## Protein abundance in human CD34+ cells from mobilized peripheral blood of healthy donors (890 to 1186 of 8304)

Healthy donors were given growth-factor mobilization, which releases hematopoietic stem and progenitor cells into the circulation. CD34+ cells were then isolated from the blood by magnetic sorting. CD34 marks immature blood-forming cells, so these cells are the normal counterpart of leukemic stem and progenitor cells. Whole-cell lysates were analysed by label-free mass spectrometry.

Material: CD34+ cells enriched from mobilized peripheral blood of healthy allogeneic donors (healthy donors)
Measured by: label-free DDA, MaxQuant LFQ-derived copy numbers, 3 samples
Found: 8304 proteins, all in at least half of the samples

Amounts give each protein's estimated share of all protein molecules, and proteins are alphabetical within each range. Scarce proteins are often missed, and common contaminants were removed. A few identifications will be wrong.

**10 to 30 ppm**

| Symbol | Description |
| --- | --- |
| AAMDC | Mth938 domain-containing protein |
| AARS1 | Alanine--tRNA ligase, cytoplasmic |
| ABCE1 | ATP-binding cassette sub-family E member 1 |
| ACIN1 | Apoptotic chromatin condensation inducer in the nucleus |
| ACOT2 | Acyl-coenzyme A thioesterase 2, mitochondrial |
| ACSS1 | Acetyl-coenzyme A synthetase 2-like, mitochondrial |
| ACTN1 | Alpha-actinin-1 |
| ACTR1A | Alpha-centractin |
| AGK | Acylglycerol kinase, mitochondrial |
| AIMP2 | Aminoacyl tRNA synthase complex-interacting multifunctional protein 2 |
| AP1B1 | AP-1 complex subunit beta-1 |
| APEH | Acylamino-acid-releasing enzyme |
| APMAP | Adipocyte plasma membrane-associated protein |
| APOA1 | Apolipoprotein A-I |
| ARCN1 | Coatomer subunit delta |
| ARPC5L | Actin-related protein 2/3 complex subunit 5-like protein |
| ARRB1 | Beta-arrestin-1 |
| ASAH1 | Acid ceramidase |
| ATP2A2 | Sarcoplasmic/endoplasmic reticulum calcium ATPase 2 |
| ATP6V1A | V-type proton ATPase catalytic subunit A |
| ATP6V1B2 | V-type proton ATPase subunit B, brain isoform |
| ATXN10 | Ataxin-10 |
| BASP1 | Brain acid soluble protein 1 |
| BAX | Apoptosis regulator BAX |
| C11orf54 | Ester hydrolase C11orf54 |
| CBX1 | Chromobox protein homolog 1 |
| CDV3 | Protein CDV3 homolog |
| CISD1 | CDGSH iron-sulfur domain-containing protein 1 |
| CISD2 | CDGSH iron-sulfur domain-containing protein 2 |
| COPS4 | COP9 signalosome complex subunit 4 |
| CORO1C | Coronin-1C |
| CPSF6 | Cleavage and polyadenylation specificity factor subunit 6 |
| CSK | Tyrosine-protein kinase CSK |
| CYB5B | Cytochrome b5 type B |
| DAZAP1 | DAZ-associated protein 1 |
| DDX21 | Nucleolar RNA helicase 2 |
| DIABLO | Diablo IAP-binding mitochondrial protein |
| DLAT | Dihydrolipoyllysine-residue acetyltransferase component of pyruvate dehydrogenase complex, mitochondrial |
| DNAJB1 | DnaJ homolog subfamily B member 1 |
| DR1 | Protein Dr1 |
| EIF2S3 | Eukaryotic translation initiation factor 2 subunit 3 |
| EIF3B | Eukaryotic translation initiation factor 3 subunit B |
| EIF3E | Eukaryotic translation initiation factor 3 subunit E |
| EIF5 | Eukaryotic translation initiation factor 5 |
| EPRS1 | Bifunctional glutamate/proline--tRNA ligase |
| ERAP1 | Endoplasmic reticulum aminopeptidase 1 |
| ERLIN2 | Erlin-2 |
| EWSR1 | RNA-binding protein EWS |
| FAM162A | Protein FAM162A |
| FAM98B | Protein FAM98B |
| FKBP2 | Peptidyl-prolyl cis-trans isomerase FKBP2 |
| GALK1 | Galactokinase |
| GART | Trifunctional purine biosynthetic protein adenosine-3 |
| GET3 | ATPase GET3 |
| GGCT | Gamma-glutamylcyclotransferase |
| GMPS | GMP synthase [glutamine-hydrolyzing] |
| GNG2 | Guanine nucleotide-binding protein G(I)/G(S)/G(O) subunit gamma-2 |
| GSS | Glutathione synthetase |
| HARS1 | Histidine--tRNA ligase, cytoplasmic |
| HDAC1 | Histone deacetylase 1 |
| HEXB | Beta-hexosaminidase subunit beta |
| HIBADH | 3-hydroxyisobutyrate dehydrogenase, mitochondrial |
| HYOU1 | Hypoxia up-regulated protein 1 |
| ISOC1 | Isochorismatase domain-containing protein 1 |
| ITPA | Inosine triphosphate pyrophosphatase |
| IVD | Isovaleryl-CoA dehydrogenase, mitochondrial |
| LAMTOR1 | Ragulator complex protein LAMTOR1 |
| LBR | Delta(14)-sterol reductase LBR |
| LUC7L | Putative RNA-binding protein Luc7-like 1 |
| LUC7L3 | Luc7-like protein 3 |
| LYPLA1 | Acyl-protein thioesterase 1 |
| MAPK1 | Mitogen-activated protein kinase 1 |
| MAT2B | Methionine adenosyltransferase 2 subunit beta |
| ME2 | NAD-dependent malic enzyme, mitochondrial |
| MESD | LRP chaperone MESD |
| MTA2 | Metastasis-associated protein MTA2 |
| MZB1 | Marginal zone B- and B1-cell-specific protein |
| NAMPT | Nicotinamide phosphoribosyltransferase |
| NAP1L4 | Nucleosome assembly protein 1-like 4 |
| NDUFA10 | NADH dehydrogenase [ubiquinone] 1 alpha subcomplex subunit 10, mitochondrial |
| NDUFA11 | NADH dehydrogenase [ubiquinone] 1 alpha subcomplex subunit 11 |
| NDUFA9 | NADH dehydrogenase [ubiquinone] 1 alpha subcomplex subunit 9, mitochondrial |
| NDUFB9 | NADH dehydrogenase [ubiquinone] 1 beta subcomplex subunit 9 |
| NDUFS2 | NADH dehydrogenase [ubiquinone] iron-sulfur protein 2, mitochondrial |
| NDUFS6 | NADH dehydrogenase [ubiquinone] iron-sulfur protein 6, mitochondrial |
| NDUFS8 | NADH dehydrogenase [ubiquinone] iron-sulfur protein 8, mitochondrial |
| NDUFV1 | NADH dehydrogenase [ubiquinone] flavoprotein 1, mitochondrial |
| NIPSNAP2 | Protein NipSnap homolog 2 |
| NOLC1 | Nucleolar and coiled-body phosphoprotein 1 |
| NOP10 | H/ACA ribonucleoprotein complex subunit 3 |
| NPEPPS | Puromycin-sensitive aminopeptidase |
| NSF | Vesicle-fusing ATPase |
| NTPCR | Cancer-related nucleoside-triphosphatase |
| NUDCD2 | NudC domain-containing protein 2 |
| OCIAD1 | OCIA domain-containing protein 1 |
| OGDH | 2-oxoglutarate dehydrogenase complex component E1 |
| OXCT1 | Succinyl-CoA:3-ketoacid coenzyme A transferase 1, mitochondrial |
| PAK2 | Serine/threonine-protein kinase PAK 2 |
| PARVG | Gamma-parvin |
| PDCD10 | Programmed cell death protein 10 |
| PDCD6 | Programmed cell death protein 6 |
| PFKL | ATP-dependent 6-phosphofructokinase, liver type |
| PFKP | ATP-dependent 6-phosphofructokinase, platelet type |
| PGAM5 | Serine/threonine-protein phosphatase PGAM5, mitochondrial |
| PIN4 | Peptidyl-prolyl cis-trans isomerase NIMA-interacting 4 |
| PMVK | Phosphomevalonate kinase |
| POLR2E | DNA-directed RNA polymerases I, II, and III subunit RPABC1 |
| POLR2H | DNA-directed RNA polymerases I, II, and III subunit RPABC3 |
| PPIL3 | Peptidyl-prolyl cis-trans isomerase-like 3 |
| PPP1R7 | Protein phosphatase 1 regulatory subunit 7 |
| PRKAR1A | cAMP-dependent protein kinase type I-alpha regulatory subunit |
| PRPF8 | Pre-mRNA-processing-splicing factor 8 |
| PSMD10 | 26S proteasome non-ATPase regulatory subunit 10 |
| PSMD2 | 26S proteasome non-ATPase regulatory subunit 2 |
| PSMD6 | 26S proteasome non-ATPase regulatory subunit 6 |
| PSMD7 | 26S proteasome non-ATPase regulatory subunit 7 |
| PSME3 | Proteasome activator complex subunit 3 |
| PSMF1 | Proteasome inhibitor PI31 subunit |
| PSPC1 | Paraspeckle component 1 |
| PTPA | Serine/threonine-protein phosphatase 2A activator |
| PUF60 | Poly(U)-binding-splicing factor PUF60 |
| RAB3D | Ras-related protein Rab-3D |
| RAD23A | UV excision repair protein RAD23 homolog A |
| RBM39 | RNA-binding protein 39 |
| RBM4B | RNA-binding protein 4B |
| RNASET2 | Ribonuclease T2 |
| RNPS1 | RNA-binding protein with serine-rich domain 1 |
| RPA2 | Replication protein A 32 kDa subunit |
| RPRD1B | Regulation of nuclear pre-mRNA domain-containing protein 1B |
| RPS24 | Small ribosomal subunit protein eS24 |
| RSL1D1 | Ribosomal L1 domain-containing protein 1 |
| SEPTIN6 | Septin-6 |
| SERPINA1 | Alpha-1-antitrypsin |
| SF3A3 | Splicing factor 3A subunit 3 |
| SFXN3 | Sideroflexin-3 |
| SLC25A11 | Mitochondrial 2-oxoglutarate/malate carrier protein |
| SLC25A20 | Mitochondrial carnitine/acylcarnitine carrier protein |
| SMARCC2 | SWI/SNF complex subunit SMARCC2 |
| SMC1A | Structural maintenance of chromosomes protein 1A |
| SMC3 | Structural maintenance of chromosomes protein 3 |
| SMS | Spermine synthase |
| SNCA | Alpha-synuclein |
| SNRNP40 | U5 small nuclear ribonucleoprotein 40 kDa protein |
| SNRPC | U1 small nuclear ribonucleoprotein C |
| SORD | Sorbitol dehydrogenase |
| SPN | Leukosialin |
| SRSF6 | Serine/arginine-rich splicing factor 6 |
| SSR1 | Translocon-associated protein subunit alpha |
| STAT1 | Signal transducer and activator of transcription 1-alpha/beta |
| STING1 | Stimulator of interferon genes protein |
| SUCLA2 | Succinate--CoA ligase [ADP-forming] subunit beta, mitochondrial |
| SUGT1 | Protein SGT1 homolog |
| TCEAL3 | Transcription elongation factor A protein-like 3 |
| TES | Testin |
| THUMPD1 | THUMP domain-containing protein 1 |
| TIMM8B | Mitochondrial import inner membrane translocase subunit Tim8 B |
| TMED9 | Transmembrane emp24 domain-containing protein 9 |
| TMEM43 | Transmembrane protein 43 |
| TMT1A | Thiol S-methyltransferase TMT1A |
| TOP1 | DNA topoisomerase 1 |
| TRAP1 | Heat shock protein 75 kDa, mitochondrial |
| TTLL12 | Tubulin--tyrosine ligase-like protein 12 |
| UBL5 | Ubiquitin-like protein 5 |
| UBTF | Nucleolar transcription factor 1 |
| UBXN1 | UBX domain-containing protein 1 |
| UCHL1 | Ubiquitin carboxyl-terminal hydrolase isozyme L1 |
| UCHL3 | Ubiquitin carboxyl-terminal hydrolase isozyme L3 |
| UFC1 | Ubiquitin-fold modifier-conjugating enzyme 1 |
| VAPB | Vesicle-associated membrane protein-associated protein B/C |
| VARS1 | Valine--tRNA ligase |
| VASP | Vasodilator-stimulated phosphoprotein |
| VAT1 | Synaptic vesicle membrane protein VAT-1 homolog |
| ZRANB2 | Zinc finger Ran-binding domain-containing protein 2 |

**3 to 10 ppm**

| Gene name | Protein name |
| --- | --- |
| ACOT7 | Cytosolic acyl coenzyme A thioester hydrolase |
| ACTL6A | Actin-like protein 6A |
| ACTR1B | Beta-centractin |
| AIMP1 | Aminoacyl tRNA synthase complex-interacting multifunctional protein 1 |
| AP1M1 | AP-1 complex subunit mu-1 |
| ARF6 | ADP-ribosylation factor 6 |
| BACC1 | BPTF-associated chromatin complex component 1 |
| BLMH | Bleomycin hydrolase |
| CALU | Calumenin |
| CARHSP1 | Calcium-regulated heat-stable protein 1 |
| CASP1 | Caspase-1 |
| CCDC124 | Coiled-coil domain-containing protein 124 |
| CIAPIN1 | Anamorsin |
| CLIC4 | Chloride intracellular channel protein 4 |
| CLTB | Clathrin light chain B |
| COPA | Coatomer subunit alpha |
| COPB1 | Coatomer subunit beta |
| COPS2 | COP9 signalosome complex subunit 2 |
| COX7A2L | Cytochrome c oxidase subunit 7A2-like, mitochondrial |
| CPSF7 | Cleavage and polyadenylation specificity factor subunit 7 |
| CTSZ | Cathepsin Z |
| CYC1 | Cytochrome c1, heme protein, mitochondrial |
| DHRS7 | Dehydrogenase/reductase SDR family member 7 |
| DNAJA1 | DnaJ homolog subfamily A member 1 |
| DNAJA2 | DnaJ homolog subfamily A member 2 |
| DOCK2 | Dedicator of cytokinesis protein 2 |
| DRG1 | Developmentally-regulated GTP-binding protein 1 |
| DUSP23 | Dual specificity protein phosphatase 23 |
| ECI1 | Enoyl-CoA delta isomerase 1, mitochondrial |
| ECI2 | Enoyl-CoA delta isomerase 2 |
| ERGIC1 | Endoplasmic reticulum-Golgi intermediate compartment protein 1 |
| ETF1 | Eukaryotic peptide chain release factor subunit 1 |
| FAH | Fumarylacetoacetase |
| FDPS | Farnesyl pyrophosphate synthase |
| GPX4 | Phospholipid hydroperoxide glutathione peroxidase GPX4 |
| GSPT1 | Eukaryotic peptide chain release factor GTP-binding subunit ERF3A |
| GSR | Glutathione reductase, mitochondrial |
| HAT1 | Histone acetyltransferase type B catalytic subunit |
| HEXA | Beta-hexosaminidase subunit alpha |
| HIBCH | 3-hydroxyisobutyryl-CoA hydrolase, mitochondrial |
| HLA-DPA1 | HLA class II histocompatibility antigen, DP alpha 1 chain |
| HMGN5 | High mobility group nucleosome-binding domain-containing protein 5 |
| HSD17B11 | Estradiol 17-beta-dehydrogenase 11 |
| HSD17B12 | Very-long-chain 3-oxoacyl-CoA reductase |
| HSD17B4 | Peroxisomal multifunctional enzyme type 2 |
| HSDL2 | Hydroxysteroid dehydrogenase-like protein 2 |
| HSPA6 | Heat shock 70 kDa protein 6 |
| HYPK | Huntingtin-interacting protein K |
| IARS1 | Isoleucine--tRNA ligase, cytoplasmic |
| IPO5 | Importin-5 |
| IST1 | IST1 homolog |
| LAMTOR3 | Ragulator complex protein LAMTOR3 |
| LARS1 | Leucine--tRNA ligase, cytoplasmic |
| LYPLA2 | Acyl-protein thioesterase 2 |
| MACROH2A2 | Core histone macro-H2A.2 |
| MAPK14 | Mitogen-activated protein kinase 14 |
| MAPRE2 | Microtubule-associated protein RP/EB family member 2 |
| MCCC2 | Methylcrotonoyl-CoA carboxylase beta chain, mitochondrial |
| MCTS1 | Malignant T-cell-amplified sequence 1 |
| MGST3 | Glutathione S-transferase 3, mitochondrial |
| MOB1B/MOB1A | MOB kinase activator 1B |
| MOGS | Mannosyl-oligosaccharide glucosidase |
| MRE11 | Double-strand break repair protein MRE11 |
| MRPL12 | Large ribosomal subunit protein bL12m |
| MSH2 | DNA mismatch repair protein Msh2 |
| MSI2 | RNA-binding protein Musashi homolog 2 |
| MTCH2 | Mitochondrial carrier homolog 2 |
| NDUFS4 | NADH dehydrogenase [ubiquinone] iron-sulfur protein 4, mitochondrial |
| NDUFS5 | NADH dehydrogenase [ubiquinone] iron-sulfur protein 5 |
| NPM3 | Nucleoplasmin-3 |
| NUCB2 | Nucleobindin-2 |
| NUDT3 | Diphosphoinositol polyphosphate phosphohydrolase 1 |
| NUP50 | Nuclear pore complex protein Nup50 |
| OXSR1 | Serine/threonine-protein kinase OSR1 |
| PAFAH1B1 | Platelet-activating factor acetylhydrolase IB subunit beta |
| PAFAH1B2 | Platelet-activating factor acetylhydrolase IB subunit alpha2 |
| PCYT1A | Choline-phosphate cytidylyltransferase A |
| PFDN1 | Prefoldin subunit 1 |
| PIN1 | Peptidyl-prolyl cis-trans isomerase NIMA-interacting 1 |
| PITPNB | Phosphatidylinositol transfer protein beta isoform |
| PPIL1 | Peptidyl-prolyl cis-trans isomerase-like 1 |
| PPM1G | Protein phosphatase 1G |
| PPT1 | Palmitoyl-protein thioesterase 1 |
| PRCP | Lysosomal Pro-X carboxypeptidase |
| PSMD1 | 26S proteasome non-ATPase regulatory subunit 1 |
| PSMD12 | 26S proteasome non-ATPase regulatory subunit 12 |
| PSMD8 | 26S proteasome non-ATPase regulatory subunit 8 |
| PTBP3 | Polypyrimidine tract-binding protein 3 |
| QARS1 | Glutamine--tRNA ligase |
| RAB11B | Ras-related protein Rab-11B |
| RAB8A | Ras-related protein Rab-8A |
| RAD21 | Double-strand-break repair protein rad21 homolog |
| RAD50 | DNA repair protein RAD50 |
| RALA | Ras-related protein Ral-A |
| RBBP7 | Histone-binding protein RBBP7 |
| RCSD1 | CapZ-interacting protein |
| RFC4 | Replication factor C subunit 4 |
| RNASEH2B | Ribonuclease H2 subunit B |
| RNPEP | Aminopeptidase B |
| RPS29 | Small ribosomal subunit protein uS14 |
| SERPINB8 | Serpin B8 |
| SKIC8 | Superkiller complex protein 8 |
| SLC25A1 | Tricarboxylate transport protein, mitochondrial |
| SNX2 | Sorting nexin-2 |
| SRM | Spermidine synthase |
| SRPRB | Signal recognition particle receptor subunit beta |
| SRSF11 | Serine/arginine-rich splicing factor 11 |
| SRSF5 | Serine/arginine-rich splicing factor 5 |
| STOM | Stomatin |
| SUCLG1 | Succinate--CoA ligase [ADP/GDP-forming] subunit alpha, mitochondrial |
| TIMM8A | Mitochondrial import inner membrane translocase subunit Tim8 A |
| TMED2 | Transmembrane emp24 domain-containing protein 2 |
| TMOD3 | Tropomodulin-3 |
| TOMM70 | Mitochondrial import receptor subunit TOM70 |
| TOP2B | DNA topoisomerase 2-beta |
| TRMT112 | Multifunctional methyltransferase subunit TRM112-like protein |
| TXNDC12 | Thioredoxin domain-containing protein 12 |
| TXNRD1 | Thioredoxin reductase 1, cytoplasmic |
| UBA3 | NEDD8-activating enzyme E1 catalytic subunit |
| USP7 | Ubiquitin carboxyl-terminal hydrolase 7 |
| VRK1 | Serine/threonine-protein kinase VRK1 |
| WAS | Actin nucleation-promoting factor WAS |
| WDR5 | WD repeat-containing protein 5 |
| XRN2 | 5'-3' exoribonuclease 2 |